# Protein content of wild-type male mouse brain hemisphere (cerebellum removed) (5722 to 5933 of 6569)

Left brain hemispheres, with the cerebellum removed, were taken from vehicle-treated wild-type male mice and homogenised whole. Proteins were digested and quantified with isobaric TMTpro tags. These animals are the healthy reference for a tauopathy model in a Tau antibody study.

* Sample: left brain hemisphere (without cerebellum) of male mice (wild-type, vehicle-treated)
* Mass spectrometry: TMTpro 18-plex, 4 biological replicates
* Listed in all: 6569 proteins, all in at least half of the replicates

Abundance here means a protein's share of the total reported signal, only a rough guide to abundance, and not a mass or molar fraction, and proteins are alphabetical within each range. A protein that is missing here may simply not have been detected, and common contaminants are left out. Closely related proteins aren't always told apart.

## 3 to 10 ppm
Aagab; Abca3; Abcc1; Acad12; Adam17; Aga; Amigo1; Anxa1; Arl14ep; Arl6ip4; Atp2a3; Bltp2; Borcs8; Ca7; Cacna1h; Card14; Carhsp1; Caskin2; Ccdc168; Ccdc174; Ccdc97; Cd93; Cdh20; Ces1c; Cfap45; Chmp1b1; Clip4; Cpsf4; Crybb1.
Csdc2; Csrp2; Cth; Dab1; Ddn; Dmap1; Dpcd; Dph7; Dynlt3; Eif1ad; Emsy; Entpd3; Eogt; Erf; Erich5; Exd2; Fam89b; Fez1; Fgf13; Flrt1; Fndc4; Foxg1/Foxj1/Foxn3/…; Foxred1; Frmd5; Gne; Gnl3l; Gpatch1; Gpatch11; Grb10.
Grid2ip; Gsdmd; Gusb; Hcn3; Herc2; Ica1l; Ifit3; Ifngr1; Ift25; Ihh/Shh; Il33; Ilrun; Inpp5b; Insyn2a; Ints3; Irf3; Isg15; Itga3; Kank3; Kbtbd2; Kcnj13; Kcnk1; Kiaa0319l; Kif21b; Lemd2; Lmf1; Lpin1; Lrrc49; Lrrc8b.
Lrrtm2; Lsr; Lyar; Lztr1; Man2a2; Map4k2; Mapk4; Marchf5; Max; Mbd2; Mcc; Mcoln1; Mcrip2; Med1; Mettl16; Mocs2; Mon1a; Mospd2; Mpc1; Mrc2; Mrpl51; Mrtfa; Msi1; Mtrr; Myo9b; Nectin3; Nr2f2/Nr2f1; Nsd1; Nuak1.
Nudt14; Osbpl11; P2ry12; Pagr1a; Pawr; Pbxip1; Pcdhb21; Pcnx1; Phka2; Phkg2; Phlpp2; Phyhd1; Pigo; Pigu; Pkig; Pkn2; Plekhd1; Pnisr; Polr3d; Ppp1r14b; Ppp2r3a; Prr7; Psmb10; Psmb8; Ptpn6; Ptprk; Mitochondrial protein C2orf69 homolog (Q9D9H8); Rassf2; Rcsd1.
Rell2; Retreg1; Ric3; Rnf5; Rragd; Rsbn1; Rspry1; Rwdd2a; Rxra/Rxrb/Rxrg; S1pr5; Sgpp1; Sh2d3c; Sh3bp5l; Sh3pxd2b; Shb; Slc16a7; Slc1a1; Slc35d3; Slc7a4; Smg1; Smim13; Smim26; Smim8; Smpdl3b; Snx19; Sugp1; Tab3; Tada3; Tamalin.
Tbc1d19; Tbc1d8b; Tbl1xr1; Thumpd2; Timm22; Tm7sf2; Tmem120a; Tmem87b; Tmub1; Tns2; Tp53bp2; Trpm6; Tsc22d4; Tspan14; Tspoap1; Ttll1; Tubb2a; Ubac1; Ubac2; Unk; Vtn; Vwf; Wdr17; Wls; Wnk3; Xab2; Xrcc1; Zc3h13; Zfpm2.
Zfyve28; Zhx3; Zmym3; Znf106; Znf260; Znf318; Znf354c; Znf532; Znf787.